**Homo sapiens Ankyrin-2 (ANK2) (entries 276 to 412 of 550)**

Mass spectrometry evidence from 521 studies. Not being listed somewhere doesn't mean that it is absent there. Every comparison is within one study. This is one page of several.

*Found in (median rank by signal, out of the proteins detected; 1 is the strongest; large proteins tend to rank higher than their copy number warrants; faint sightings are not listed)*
  LNCaP cells [no. 4700 of 8800 (1 study)]
  HCT116 cells [no. 4300 of 7200 (5 studies, 2100 to 5600)]
  head and neck squamous cell carcinoma tumor [no. 4900 of 9200 (1 study)]
  U2OS cells [no. 4600 of 8000 (5 studies, 1600 to 5600)]
  HFFF-TERT fibroblasts (Homo sapiens with Human betaherpesvirus 5) [no. 4500 of 7800 (1 study)]
  WM239A cells [no. 4300 of 7200 (1 study)]
  double-positive cells [no. 3900 of 5800 (1 study)]
  HEL92.1.7 cells [no. 3900 of 5800 (1 study)]
  fibroblasts (Homo sapiens with Human betaherpesvirus 5) [no. 4300 of 6900 (1 study)]
  MIA PaCa-2 cells [no. 4800 of 8600 (1 study)]
  KG-1a cells [no. 4000 of 6000 (1 study)]
  H1299 cells [no. 4500 of 7500 (2 studies, 4200 to 4900)]
  MD55A3 cells [no. 4600 of 7700 (1 study)]
  Merkel cell carcinoma xenograft tumor (Homo sapiens with Mus musculus) [no. 5400 of 11000 (1 study)]
  transplanted colon organoids [no. 4300 of 6700 (1 study)]
  THP-1 macrophages (Homo sapiens with Vaccinia virus) [no. 4500 of 7200 (1 study)]
  A549 cells [no. 4800 of 8100 (7 studies, 1400 to 5600)]
  hESC-derived organoids [no. 4600 of 7200 (1 study)]
  colon organoids [no. 4700 of 7500 (1 study)]
  PC-3 cells [no. 4800 of 7600 (3 studies, 4400 to 5300)]
  HFFF-TERT fibroblasts (Homo sapiens with Vaccinia virus) [no. 4600 of 6900 (2 studies, 3600 to 5600)]
  PSN1 cells [no. 5200 of 8900 (1 study)]
  SK-MEL-2 cells [no. 5000 of 8000 (1 study)]
  SW1463 cells [no. 5200 of 8600 (1 study)]
  Flp-In 293 cells [no. 5000 of 7700 (1 study)]
  lymphoma cell lines [no. 5500 of 9100 (1 study)]
  exocrine pancreas [no. 4700 of 6700 (1 study)]
  BT-549 cells [no. 5100 of 7500 (1 study)]
  LPS141 cells [no. 5700 of 8200 (1 study)]
  NCI-H929 cells [no. 5900 of 8500 (1 study)]

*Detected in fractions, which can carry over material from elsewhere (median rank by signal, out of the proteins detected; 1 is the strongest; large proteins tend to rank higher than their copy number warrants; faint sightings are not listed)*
  angular gyrus, sarkosyl-insoluble fraction [no. 13 of 7500 (1 study)]
  cerebral cortex, synaptoneurosomes [no. 17 of 5400 (1 study)]
  angular gyrus, Sarkosyl-soluble fraction [no. 31 of 4000 (1 study)]
  hippocampus, lysis buffer extract [no. 46 of 4300 (1 study)]
  spinal cord, synaptoneurosomes [no. 57 of 5500 (1 study)]
  hippocampus, RIPA buffer extract [no. 52 of 4200 (1 study)]
  cerebral cortex, insoluble fraction [no. 31 of 1200 (1 study)]
  brain, sarkosyl-insoluble fraction [no. 47 of 2500 (1 study)]
  substantia nigra pars compacta, neuromelanin granules [no. 34 of 1200 (1 study)]
  hippocampus, extracellular vesicles [no. 32 of 870 (1 study)]
  cerebral cortex, sarkosyl-insoluble fraction [no. 51 of 1800 (1 study)]
  caudate nucleus, extracellular vesicles [no. 38 of 840 (1 study)]
  prefrontal cortex, extracellular vesicles [no. 38 of 820 (1 study)]
  SH-SY5Y cells, mitochondria [no. 85 of 3000 (1 study)]
  lens, urea-insoluble fraction [no. 46 of 400 (1 study)]
  white matter, extracellular vesicles [no. 140 of 3500 (1 study)]
  retina, lysis buffer extract [no. 170 of 4400 (1 study)]
  cerebral cortex, microvessels [no. 210 of 6100 (1 study)]
  frontal cortex, extracellular matrix [no. 85 of 900 (1 study)]
  iPSC-derived cortical neurons, insoluble fraction [no. 160 of 3200 (1 study)]
  retina, RIPA buffer extract [no. 230 of 4600 (1 study)]
  frontal cortex, sarkosyl-insoluble fraction [no. 130 of 1400 (2 studies, 32 to 230)]
  parietal cortex, extracellular matrix [no. 87 of 590 (1 study)]
  middle frontal gyrus, membranes [no. 160 of 1700 (1 study)]
  cerebral cortex, synaptosomes [no. 120 of 840 (1 study)]
  frontal cortex, aggregate-depleted supernatant [no. 160 of 1500 (1 study)]
  brain, extracellular vesicles [no. 200 of 2400 (2 studies, 160 to 240)]
  fetal cortex cerebroids, insoluble extracellular matrix fraction [no. 220 of 2500 (1 study)]
  subventricular zone, extracellular matrix [no. 130 of 700 (1 study)]
  fetal cortex cerebroids, soluble ECM fraction [no. 260 of 2800 (1 study)]
  spinal cord, insoluble fraction [no. 140 of 690 (1 study)]
  brain, total lysate [no. 190 of 1100 (1 study)]
  LS1034 cells, culture medium [no. 510 of 5700 (1 study)]
  frontal cortex, high-speed pellet [no. 230 of 1100 (1 study)]
  brain white matter, myelin [no. 560 of 4600 (1 study)]
  substantia nigra, synaptosomes [no. 300 of 1100 (1 study)]
  fetal cortex cerebroids, cellular CHAPS-soluble fraction [no. 500 of 2700 (1 study)]
  prefrontal cortex, large extracellular vesicles [no. 320 of 1100 (1 study)]
  Brodmann area 39 cortex, sarkosyl-insoluble fraction [no. 350 of 1200 (1 study)]
  brain, extracellular matrix [no. 360 of 1200 (1 study)]
  Huh7 cells, nucleus [no. 710 of 4200 (1 study)]
  MDA-MB-231 cells, mitochondria [no. 570 of 2100 (1 study)]
  NBL-S cells, plasma membrane [no. 890 of 4800 (1 study)]
  neuroblastoma xenograft, plasma membrane [no. 860 of 4300 (1 study)]
  iPSC-derived astrocytes, culture medium [no. 830 of 3100 (1 study)]
  IMR-5 cells, plasma membrane [no. 1100 of 4500 (1 study)]
  iPSC-derived astrocytes, extracellular vesicles [no. 1000 of 3600 (1 study)]

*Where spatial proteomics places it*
  60S ribosome [U2OS cells]
  nucleus (UniProt gives cytoplasm and cytoskeleton) [NCI-H727 cells]
  nucleus/chromatin (UniProt gives cytoplasm and cytoskeleton) [U2OS cells]
  plasma membrane [iNeurons]

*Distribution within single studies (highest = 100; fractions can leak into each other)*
  soft tissue cancer cell lines 100, pleura cancer cell lines 40, biliary tract cancer cell lines 36, central nervous system cancer cell lines 33, down to endometrium cancer cell lines 9
  BT-549 cells 100, HCC1599 cells 76, MDA-MB-231 cells 63, HCC2157 cells 63, down to HCC1937 cells 38
  cortical neurons 100, induced pluripotent stem cells 2, neural progenitor cells 2
  embryoid bodies 100, foreskin fibroblasts 81, induced pluripotent stem cells 52
  spinal cord 100, subplate 94, striatum 51, dorsal subventricular zone 42, down to cerebral cortex 17
  induced pluripotent stem cells 100, iPSC-derived endothelial cells 34
  HEK293T cells 100, SK-N-AS cells 78, Jurkat cells 34, CAL-33 cells 33
  stromal vascular fraction 100, white adipose tissue 58, adipocytes 32

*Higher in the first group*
  human ASC/TERT1 adipose-derived mesenchymal stem cells carrying an empty vector; osteogenic induction for 14 days vs growth medium (day 0), mock control cells: 1.6× (n=3)
  human cerebral organoids derived from stem cells; day 70 vs day 0 of differentiation: 1.7× (n=4)
  human cerebral organoids derived from stem cells; day 120 vs day 0 of differentiation: 1.9× (n=4)
  cortical neurons differentiated from human induced pluripotent stem cells vs neural progenitor cells differentiated from human induced pluripotent stem cells; neurons vs neural progenitor cells: 40× (n=6)
  10-week cortical organoids differentiated from human induced pluripotent stem cells vs human induced pluripotent stem cells (UCLiOO017-A-1 line); cortical organoids (IDMA medium) vs undifferentiated iPSCs: 89× (n=3)
  10-week cortical organoids differentiated from human induced pluripotent stem cells vs human induced pluripotent stem cells (UCLiOO017-A-1 line); cortical organoids (BrainPhys medium) vs undifferentiated iPSCs: 56× (n=3)
  human neural stem cells differentiated in culture for 14 days vs human neural stem cells in culture; 14 days of differentiation (PBS) vs undifferentiated: 4.2× (n=3)
  human neocortex-derived neuroepithelial stem cell cultures; 120 days of differentiation vs undifferentiated stem cells: 14× (n=2)
  adipocytes differentiated in culture from stromal vascular fraction cells of human subcutaneous adipose tissue; rosiglitazone vs solvent control: 1.9× (n=7)
  human DU145 prostate cancer cells; menadione vs untreated: 1.9× (n=4)
  embryoid bodies differentiated from human hi12 iPSCs vs human hi12 induced pluripotent stem cells; embryoid bodies vs iPSCs: 1.7× (n=3)
  microdissected parenchymal regions of pancreas from pancreatic ductal adenocarcinoma patients; neoplastic parenchyma vs histologically healthy acinar parenchyma: 3.8× (n=9)
  patient-derived GNS166 glioma stem cells cultured as adherent neural stem cell cultures; 5 µM FRB44 vs untreated: 1.8× (n=4)
  patient-derived GNS166 glioma stem cells cultured as adherent neural stem cell cultures; 5 µM FRB56 vs untreated: 1.7× (n=4)
  human HCC827 lung adenocarcinoma cells; gefitinib-resistant HCC827/GR vs parental HCC827: quantified only in GR resistant (n=3)
  AIFM1 complex size-exclusion fractions (100-200 kDa) of lysates from human HEK293T cells; AIFM1 knockout vs wild type: 2.2× (n=4)
  human hiPSC-derived Ngn2-induced neurons vs human hiPSCs; Ngn2-induced neurons (18 days) vs hiPSCs: 26× (n=2)
  H9 human embryonic stem cells differentiating into induced neurons by NGN2 induction; day 6 vs day 0 of neuronal differentiation: 1.5× (n=2)
  H9 human embryonic stem cells differentiating into induced neurons by NGN2 induction; day 8 vs day 0 of neuronal differentiation: 2.3× (n=2)
  H9 human embryonic stem cells differentiating into induced neurons by NGN2 induction; day 10 vs day 0 of neuronal differentiation: 3.2× (n=2)
  H9 human embryonic stem cells differentiating into induced neurons by NGN2 induction; day 12 vs day 0 of neuronal differentiation: 3.7× (n=2)
  human iPSC-derived NGN2-induced glial-free excitatory neurons (igNeurons) differentiated from iPSCs; 9 days of differentiation vs undifferentiated iPSCs: 9.5× (n=3)
  human iPSC-derived NGN2-induced glial-free excitatory neurons (igNeurons) differentiated from iPSCs; day 40 neurons vs undifferentiated iPSCs: 31× (n=3)
  human iPSC-derived cells carrying doxycycline-inducible NGN2, cultured feeder-free; day 7 of neuronal induction vs undifferentiated iPSCs: 14× (n=3)
  human iPSC-derived cells carrying doxycycline-inducible NGN2, cultured feeder-free; day 14 of neuronal induction vs undifferentiated iPSCs: 13× (n=3)
  human iPSC-derived cardiomyocytes; day 60 vs day 5 of maturation, wild type: 21× (n=3)
  human iPSC-derived cardiomyocytes; day 60 vs day 5 of maturation, cTnC D65A mutant: 12× (n=3)
  human KOLF2.1J iPSCs differentiated into neurons in culture; day 3 of neuronal differentiation vs undifferentiated iPSCs: 5.3× (n=5)
  human KOLF2.1J iPSCs differentiated into neurons in culture; day 7 of neuronal differentiation vs undifferentiated iPSCs: 27× (n=5)
  human KOLF2.1J iPSCs differentiated into neurons in culture; day 10 of neuronal differentiation vs undifferentiated iPSCs: 30× (n=5)
  human KOLF2.1J iPSCs differentiated into neurons in culture; day 14 of neuronal differentiation vs undifferentiated iPSCs: 36× (n=5); this study has 2 more such comparisons
  human NGN3-inducible iPSC-derived neurons (NGN3m line) differentiated in culture; day 5 vs day 0 of doxycycline-induced NGN3 differentiation: 18× (n=3)
  human NGN3-inducible iPSC-derived neurons (NGN3m line) differentiated in culture; day 5 vs day 3 of doxycycline-induced NGN3 differentiation: 21× (n=3)
  human K029A melanoma cells; pitavastatin (24 h) vs DMSO, in BRAF-inhibitor resistant cells: 1.3× (n=3)
  immortalized human KM155C25 skeletal muscle satellite cells; differentiation day 1 (24 h) vs proliferating myoblasts (day -1): 1.3× (n=3)
  immortalized human KM155C25 skeletal muscle satellite cells; differentiation day 2 (48 h) vs proliferating myoblasts (day -1): 1.9× (n=3)
  immortalized human KM155C25 skeletal muscle satellite cells; differentiation day 3 (72 h) vs proliferating myoblasts (day -1): 2.3× (n=3)
  immortalized human KM155C25 skeletal muscle satellite cells; differentiation day 4 (96 h) vs proliferating myoblasts (day -1): 2.4× (n=3)
  human LUHMES cells differentiated towards neurons in culture; day 15 of differentiation vs day 0, wild type: 7× (n=3)
  human MDA-MB-231 breast cancer cells; palbociclib (7 days) vs DMSO, in serum-containing medium: 1.6× (n=2)
  human MDA-MB-231 breast cancer cells; palbociclib (7 days) vs DMSO, serum-free medium for the last 24 h: 1.5× (n=3)
  primary human myotubes differentiated in culture from skeletal muscle myoblasts in serum-free medium; day 10 vs day 1 of differentiation, without IGF1: 2× (n=4)
  human NCI-H1944 lung adenocarcinoma cells; IFN-γ (24 h) vs no IFN-γ, both with PTP4A1 siRNA: 1.3× (n=3)
  human NCI-H1944 lung adenocarcinoma cells; IFN-γ (48 h) vs no IFN-γ, both with PTP4A1 siRNA: 1.5× (n=3)
  human RD embryonal rhabdomyosarcoma cells; STAU1 knockdown vs control: 2.2× (n=3)
  human ReNcell neural stem cells differentiated into neurons; day 3 vs day 0 of neuronal induction, 2D culture: 1.8× (n=2)
  human ReNcell neural stem cells differentiated into neurons; day 8 vs day 0 of neuronal induction, 2D culture: 2.2× (n=2)
  human ReNcell neural stem cells differentiated into neurons; day 18 vs day 0 of neuronal induction, 2D culture: 2.9× (n=2)